Title: Polar metabolites in human endometrial cancer cell lines

Endometrial cancer cell lines were grown in DMEM or DMEM/F12 supplemented with fetal bovine serum, washed and extracted with cold 80% methanol. Polar metabolites were measured by hydrophilic interaction LC-MS in positive ion mode on a triple quadrupole, and the values combine several lines.

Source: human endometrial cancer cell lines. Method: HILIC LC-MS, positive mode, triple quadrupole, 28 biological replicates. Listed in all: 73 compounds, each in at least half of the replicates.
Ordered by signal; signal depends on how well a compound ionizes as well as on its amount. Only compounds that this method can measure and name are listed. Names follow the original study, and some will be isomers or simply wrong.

1. Proline
2. CAR 2:0
3. Phenylalanine
4. Betaine
5. Isoleucine
6. Leucine
7. Choline
8. Glutamine
9. Creatine
10. Histidine
11. Arginine
12. Glutamic acid
13. Valine
14. Lysine
15. Thiamine
16. Gamma-butyrobetaine
17. Carnitine
18. 1-Methylnicotinamide
19. Butyrylcarnitine or Isobutyrylcarnitine
20. CAR 3:0
21. Putrescine
22. Glycerophosphocholine
23. Creatinine
24. Alanine
25. Threonine
26. Ornithine
27. Tryptophan
28. Taurine
29. Pyroglutamic acid
30. Valerylcarnitine or Isovalerylcarnitine or 2-Methylbutyroylcarnitine
31. Hydroxyproline
32. Symmetric dimethylarginine or Asymmetric dimethylarginine
33. Methionine
34. Nicotinamide
35. Tyrosine
36. Aspartic acid
37. Asparagine
38. Serine
39. GABA
40. Allantoin
41. Dimethylglycine
42. beta-Alanine
43. Carnosine
44. Citrulline
45. CAR 3:0;DC
46. Adenosine
47. Thymidine
48. 2'-Deoxycytidine
49. NMMA
50. Methionine sulfoxide
51. Kynurenic acid
52. Xanthosine
53. Glycine
54. CAR 6:0
55. Serotonin
56. N-Carbamoyl-beta-alanine
57. 2'-Deoxyadenosine
58. Sarcosine
59. CAR 16:0
60. Pipecolic acid
61. S-Adenosylhomocysteine
62. CAR 18:1
63. Homocysteine
64. Hexose
65. Acetylglycine
66. Anthranilic acid
67. Heptanoylcarnitine
68. CAR 14:0
69. 5-Hydroxyindoleacetic acid
70. Anserine
71. CAR 18:0
72. CAR 12:0
73. CAR 20:4

Proline, acetylcarnitine and phenylalanine top this list, alongside betaine, choline and creatine, small osmolytes and energy buffers that accumulate in cultured cells. Rankings follow signal intensity, so poorly ionizing metabolites such as glycine and hexose are likely underestimated.